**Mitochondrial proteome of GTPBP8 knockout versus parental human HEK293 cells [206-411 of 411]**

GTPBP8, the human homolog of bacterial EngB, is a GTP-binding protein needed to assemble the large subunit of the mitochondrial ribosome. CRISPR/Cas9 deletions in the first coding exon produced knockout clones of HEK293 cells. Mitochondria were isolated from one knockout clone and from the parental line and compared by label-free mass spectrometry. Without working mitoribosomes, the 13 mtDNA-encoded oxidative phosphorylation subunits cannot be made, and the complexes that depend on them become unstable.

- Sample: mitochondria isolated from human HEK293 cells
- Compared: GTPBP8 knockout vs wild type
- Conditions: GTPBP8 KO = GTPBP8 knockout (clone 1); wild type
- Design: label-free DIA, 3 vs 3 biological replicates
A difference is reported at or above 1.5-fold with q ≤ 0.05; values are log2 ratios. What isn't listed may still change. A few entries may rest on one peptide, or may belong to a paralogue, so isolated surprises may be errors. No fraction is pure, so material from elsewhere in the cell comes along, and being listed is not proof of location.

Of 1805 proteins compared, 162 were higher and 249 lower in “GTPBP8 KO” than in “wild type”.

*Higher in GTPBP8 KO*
Gene,Description,Log2 fold change,q
PSMD6,26S proteasome non-ATPase regulatory subunit 6,+0.8,0.03
DSTN,Destrin,+0.8,0.01
HCCS,Holocytochrome c-type synthase,+0.8,0.01
CAT,Catalase,+0.8,0.008
PSMD11,26S proteasome non-ATPase regulatory subunit 11,+0.8,0.04
UGGT1,UDP-glucose:glycoprotein glucosyltransferase 1,+0.8,0.02
GNG7,Guanine nucleotide-binding protein G(I)/G(S)/G(O) subunit gamma-7,+0.8,0.02
RUVBL2,RuvB-like 2,+0.8,0.003
SLC3A2,Amino acid transporter heavy chain SLC3A2,+0.8,0.04
AHCY,Adenosylhomocysteinase,+0.8,0.04
CORO1B,Coronin-1B,+0.8,0.03
TUBB4B,Tubulin beta-4B chain,+0.8,0.005
ACOT7,Cytosolic acyl coenzyme A thioester hydrolase,+0.7,0.03
STARD7,"StAR-related lipid transfer protein 7, mitochondrial",+0.7,0.03
CBX3,Chromobox protein homolog 3,+0.7,0.05
RACK1,Small ribosomal subunit protein RACK1,+0.7,0.05
POLR2E,"DNA-directed RNA polymerases I, II, and III subunit RPABC1",+0.7,0.03
RHOG,Rho-related GTP-binding protein RhoG,+0.7,0.03
CALD1,Caldesmon,+0.7,0.007
FBL,rRNA 2'-O-methyltransferase fibrillarin,+0.7,0.04
FXR2,RNA-binding protein FXR2,+0.7,0.02
PAFAH1B3,Platelet-activating factor acetylhydrolase IB subunit alpha1,+0.7,0.03
OXA1L,Mitochondrial inner membrane protein OXA1L,+0.7,0.005
NONO,Non-POU domain-containing octamer-binding protein,+0.7,0.02
MYDGF,Myeloid-derived growth factor,+0.7,0.004
LRRC47,Leucine-rich repeat-containing protein 47,+0.7,0.02
RPL13A,Large ribosomal subunit protein uL13,+0.7,0.004
ACTB/ACTG1,"Actin, cytoplasmic 1",+0.7,0.02
MIEF1,Mitochondrial ribosome and complex I assembly factor AltMIEF1,+0.7,0.04
MYO1C,Unconventional myosin-Ic,+0.7,0.01
IGF2BP2,Insulin-like growth factor 2 mRNA-binding protein 2,+0.7,0.03
SEPTIN7,Septin-7,+0.7,0.009
APOOL,MICOS complex subunit MIC27,+0.7,0.02
DNASE2,Deoxyribonuclease-2-alpha,+0.7,0.01
RANBP1,Ran-specific GTPase-activating protein,+0.7,0.01
NENF,Neudesin,+0.7,0.02
P4HB,Protein disulfide-isomerase,+0.7,0.007
HNRNPA2B1,Heterogeneous nuclear ribonucleoproteins A2/B1,+0.7,0.02
SMC1A,Structural maintenance of chromosomes protein 1A,+0.7,0.04
EMD,Emerin,+0.7,0.004
GANAB,Neutral alpha-glucosidase AB,+0.7,0.02
SEPTIN9,Septin-9,+0.7,0.006
SUGT1,Protein SGT1 homolog,+0.7,0.009
CAD,Multifunctional protein CAD,+0.6,0.008
SH3GL1,Endophilin-A2,+0.6,0.03
HSPA5,Endoplasmic reticulum chaperone BiP,+0.6,0.005
RPL3,Large ribosomal subunit protein uL3,+0.6,0.01
MTHFD2,"Bifunctional methylenetetrahydrofolate dehydrogenase/cyclohydrolase, mitochondrial",+0.6,0.01
PYCR2,Pyrroline-5-carboxylate reductase 2,+0.6,0.006
PSMC4,26S proteasome regulatory subunit 6B,+0.6,0.05
NAGLU,Alpha-N-acetylglucosaminidase,+0.6,0.03
UCHL1,Ubiquitin carboxyl-terminal hydrolase isozyme L1,+0.6,0.006
HINT3,Adenosine 5'-monophosphoramidase HINT3,+0.6,0.04
TRABD,TraB domain-containing protein,+0.6,0.05
GALNT2,Polypeptide N-acetylgalactosaminyltransferase 2,+0.6,0.02
GRPEL2,"GrpE protein homolog 2, mitochondrial",+0.6,0.02
RPS15A,Small ribosomal subunit protein uS8,+0.6,0.02
EEF1A1/EEF1A1P5,Elongation factor 1-alpha 1,+0.6,0.02
TPP1,Tripeptidyl-peptidase 1,+0.6,0.02
CLPTM1,Putative lipid scramblase CLPTM1,+0.6,0.01

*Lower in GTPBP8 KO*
Gene,Protein,Log2 fold change,q
MRPS35,Small ribosomal subunit protein mS35,-1.2,0.002
PTGR3,Prostaglandin reductase 3,-1.2,0.0009
FECH,"Ferrochelatase, mitochondrial",-1.2,0.004
PLK1,Serine/threonine-protein kinase PLK1,-1.2,0.01
DLD,"Dihydrolipoyl dehydrogenase, mitochondrial",-1.2,0.0004
MRPL30,Large ribosomal subunit protein uL30m,-1.2,0.0009
TRIAP1,TP53-regulated inhibitor of apoptosis 1,-1.2,0.001
COA7,Cytochrome c oxidase assembly factor 7,-1.2,0.001
MRM2,"rRNA methyltransferase 2, mitochondrial",-1.2,0.01
KIF23,Kinesin-like protein KIF23,-1.2,0.02
TMEM263,Transmembrane protein 263,-1.1,0.002
MRPL45,Large ribosomal subunit protein mL45,-1.1,0.0004
MRPL18,Large ribosomal subunit protein uL18m,-1.1,0.003
MRPS18C,Small ribosomal subunit protein bS18m,-1.1,0.03
MRM1,"rRNA methyltransferase 1, mitochondrial",-1.1,0.005
MRPS15,Small ribosomal subunit protein uS15m,-1.1,0.0006
CGN,Cingulin,-1.1,0.02
OXCT1,"Succinyl-CoA:3-ketoacid coenzyme A transferase 1, mitochondrial",-1.1,0.001
RNASET2,Ribonuclease T2,-1.1,0.003
PDF,"Peptide deformylase, mitochondrial",-1.1,0.04
COX7A2L,"Cytochrome c oxidase subunit 7A2-like, mitochondrial",-1.1,0.004
MRPS11,Small ribosomal subunit protein uS11m,-1.1,0.001
METTL15,12S rRNA N(4)-cytidine methyltransferase METTL15,-1.1,0.009
MCCC2,"Methylcrotonoyl-CoA carboxylase beta chain, mitochondrial",-1.1,0.004
MRPS12,Small ribosomal subunit protein uS12m,-1.1,0.01
RTN4IP1,"NAD(P)H oxidoreductase RTN4IP1, mitochondrial",-1.0,0.02
MRPL17,Large ribosomal subunit protein bL17m,-1.0,0.004
MRPS5,Small ribosomal subunit protein uS5m,-1.0,0.002
TMPO,"Lamina-associated polypeptide 2, isoform alpha",-1.0,0.003
POM121C,Nuclear envelope pore membrane protein POM 121C,-1.0,0.04
MRPL52,Large ribosomal subunit protein mL52,-1.0,0.002
MRPL51,Large ribosomal subunit protein mL51,-1.0,0.003
DGLUCY,"D-glutamate cyclase, mitochondrial",-1.0,0.002
CROCC,Rootletin,-1.0,0.004
YARS2,"Tyrosine--tRNA ligase, mitochondrial",-1.0,0.0007
ATP5MJ,"ATP synthase F(0) complex subunit j, mitochondrial",-1.0,0.01
RPIA,Ribose-5-phosphate isomerase,-1.0,0.03
MRPL34,Large ribosomal subunit protein bL34m,-1.0,0.02
GADD45GIP1,Large ribosomal subunit protein mL64,-1.0,0.003
CRYZ,Quinone oxidoreductase,-1.0,0.002
NDUFB10,NADH dehydrogenase [ubiquinone] 1 beta subcomplex subunit 10,-1.0,0.003
LSS,Lanosterol synthase,-1.0,0.04
FKRP,Ribitol 5-phosphate transferase FKRP,-1.0,0.01
CHDH,"Choline dehydrogenase, mitochondrial",-1.0,0.008
ALDOA,Fructose-bisphosphate aldolase A,-1.0,0.0007
MRPS18A,Large ribosomal subunit protein mL66,-1.0,0.01
COA4,"Cytochrome c oxidase assembly factor 4 homolog, mitochondrial",-1.0,0.01
HIP1R,Huntingtin-interacting protein 1-related protein,-1.0,0.05
MRPL19,Large ribosomal subunit protein bL19m,-1.0,0.02
ODF2,Outer dense fiber protein 2,-1.0,0.04
GLA,Alpha-galactosidase A,-1.0,0.02
MTARC2,Mitochondrial amidoxime reducing component 2,-0.9,0.003
MRPL28,Large ribosomal subunit protein bL28m,-0.9,0.004
MRPS18B,Small ribosomal subunit protein mS40,-0.9,0.003
TIMM8A,Mitochondrial import inner membrane translocase subunit Tim8 A,-0.9,0.006
MMAB,Corrinoid adenosyltransferase MMAB,-0.9,0.009
NDUFAF4,NADH dehydrogenase [ubiquinone] 1 alpha subcomplex assembly factor 4,-0.9,0.006
TSFM,"Elongation factor Ts, mitochondrial",-0.9,0.002
ARMCX2,Armadillo repeat-containing X-linked protein 2,-0.9,0.006
MRPS26,Small ribosomal subunit protein mS26,-0.9,0.002
KTN1,Kinectin,-0.9,0.003
MRPS6,Small ribosomal subunit protein bS6m,-0.9,0.002
MRPL43,Large ribosomal subunit protein mL43,-0.9,0.002
MRPL58,Large ribosomal subunit protein mL62,-0.9,0.002
CISD3,"CDGSH iron-sulfur domain-containing protein 3, mitochondrial",-0.9,0.004
SNTB1,Beta-1-syntrophin,-0.9,0.007
MRPS7,Small ribosomal subunit protein uS7m,-0.9,0.004
MRPL38,Large ribosomal subunit protein mL38,-0.9,0.003
GATD3,"Glutamine amidotransferase-like class 1 domain-containing protein 3, mitochondrial",-0.9,0.001
MRPL13,Large ribosomal subunit protein uL13m,-0.9,0.005
AURKAIP1,Small ribosomal subunit protein mS38,-0.9,0.05
TIMM10,Mitochondrial import inner membrane translocase subunit Tim10,-0.9,0.002
HSPA1A/HSPA1B,Heat shock 70 kDa protein 1A,-0.9,0.005
MRPS10,Small ribosomal subunit protein uS10m,-0.8,0.007
UQCC2,Ubiquinol-cytochrome c reductase complex assembly factor 2,-0.8,0.003
TMX1,Thioredoxin-related transmembrane protein 1,-0.8,0.003
ETFDH,"Electron transfer flavoprotein-ubiquinone oxidoreductase, mitochondrial",-0.8,0.002
MRPL41,Large ribosomal subunit protein mL41,-0.8,0.03
MMUT,"Methylmalonyl-CoA mutase, mitochondrial",-0.8,0.02
ALDH6A1,"Methylmalonate-semialdehyde/malonate-semialdehyde dehydrogenase [acylating], mitochondrial",-0.8,0.02
MRPL9,Large ribosomal subunit protein bL9m,-0.8,0.003
SIRT5,"NAD-dependent protein deacylase sirtuin-5, mitochondrial",-0.8,0.006
MRPL15,Large ribosomal subunit protein uL15m,-0.8,0.004
MRPL57,Large ribosomal subunit protein mL63,-0.8,0.005
PGAM5,"Serine/threonine-protein phosphatase PGAM5, mitochondrial",-0.8,0.03
RACGAP1,Rac GTPase-activating protein 1,-0.8,0.01
TARS2,"Threonine--tRNA ligase, mitochondrial",-0.8,0.006
MCCC1,"Methylcrotonoyl-CoA carboxylase subunit alpha, mitochondrial",-0.8,0.005
MRPL11,Large ribosomal subunit protein uL11m,-0.8,0.004
DSP,Desmoplakin,-0.8,0.006
THEM6,Protein THEM6,-0.8,0.04
LYRM1,LYR motif-containing protein 1,-0.8,0.05
MRPS25,Small ribosomal subunit protein mS25,-0.8,0.002
ANKLE2,Ankyrin repeat and LEM domain-containing protein 2,-0.8,0.02
H1-2,Histone H1.2,-0.8,0.01
SUCLA2,"Succinate--CoA ligase [ADP-forming] subunit beta, mitochondrial",-0.8,0.005
SLC25A21,Mitochondrial 2-oxodicarboxylate carrier,-0.8,0.003
DMAC2,Distal membrane-arm assembly complex protein 2,-0.8,0.04
UQCRH,"Cytochrome b-c1 complex subunit 6, mitochondrial",-0.8,0.02
MLEC,Malectin,-0.8,0.04
TUFM,"Elongation factor Tu, mitochondrial",-0.8,0.003
MIX23,Protein MIX23,-0.8,0.003
ACP6,Lysophosphatidic acid phosphatase type 6,-0.8,0.03
HADHB,"Trifunctional enzyme subunit beta, mitochondrial",-0.8,0.02
MRPS17,Small ribosomal subunit protein uS17m,-0.7,0.05
NDUFB6,NADH dehydrogenase [ubiquinone] 1 beta subcomplex subunit 6,-0.7,0.01
AFG3L2,Mitochondrial inner membrane m-AAA protease component AFG3L2,-0.7,0.04
MRPS16,Small ribosomal subunit protein bS16m,-0.7,0.003
NDUFAF3,NADH dehydrogenase [ubiquinone] 1 alpha subcomplex assembly factor 3,-0.7,0.005
MRPL22,Large ribosomal subunit protein uL22m,-0.7,0.003
MRPL4,Large ribosomal subunit protein uL4m,-0.7,0.02
MRPL24,Large ribosomal subunit protein uL24m,-0.7,0.005
MRPL44,Large ribosomal subunit protein mL44,-0.7,0.03
AK2,"Adenylate kinase 2, mitochondrial",-0.7,0.007
MRPL3,Large ribosomal subunit protein uL3m,-0.7,0.05
SOD1,Superoxide dismutase [Cu-Zn],-0.7,0.02
MRPS28,Small ribosomal subunit protein bS1m,-0.7,0.005
MRPL47,Large ribosomal subunit protein uL29m,-0.7,0.006
NDUFA6,NADH dehydrogenase [ubiquinone] 1 alpha subcomplex subunit 6,-0.7,0.003
MRPL23,Large ribosomal subunit protein uL23m,-0.7,0.03
MGME1,Mitochondrial genome maintenance exonuclease 1,-0.7,0.005
FDX2,"Ferredoxin-2, mitochondrial",-0.7,0.02
NTPCR,Cancer-related nucleoside-triphosphatase,-0.7,0.009
MRPS22,Small ribosomal subunit protein mS22,-0.7,0.004
ERAL1,"GTPase Era, mitochondrial",-0.7,0.004
MRPL42,Large ribosomal subunit protein mL42,-0.7,0.04
PDHX,"Pyruvate dehydrogenase protein X component, mitochondrial",-0.7,0.005
TJP1,Tight junction protein 1,-0.7,0.02
MRPL35,Large ribosomal subunit protein bL35m,-0.7,0.02
CYC1,"Cytochrome c1, heme protein, mitochondrial",-0.6,0.01
GPX1,Glutathione peroxidase 1,-0.6,0.005
MRPS31,Small ribosomal subunit protein mS31,-0.6,0.006
PTMA,Prothymosin alpha,-0.6,0.04
AKAP1,"A-kinase anchor protein 1, mitochondrial",-0.6,0.02
APP,Amyloid-beta precursor protein,-0.6,0.01
PCCA,"Propionyl-CoA carboxylase alpha chain, mitochondrial",-0.6,0.01
MRPL39,Large ribosomal subunit protein mL39,-0.6,0.04
MARCKSL1,MARCKS-related protein,-0.6,0.02
BAX,Apoptosis regulator BAX,-0.6,0.03
PCK2,"Phosphoenolpyruvate carboxykinase [GTP], mitochondrial",-0.6,0.04
MRPL50,Large ribosomal subunit protein mL50,-0.6,0.04
AGK,"Acylglycerol kinase, mitochondrial",-0.6,0.006
H2BC12,Histone H2B type 1-K,-0.6,0.03
NDUFAF8,NADH dehydrogenase [ubiquinone] 1 alpha subcomplex assembly factor 8,-0.6,0.03
TIMM29,Mitochondrial import inner membrane translocase subunit Tim29,-0.6,0.03
CCDC47,PAT complex subunit CCDC47,-0.6,0.02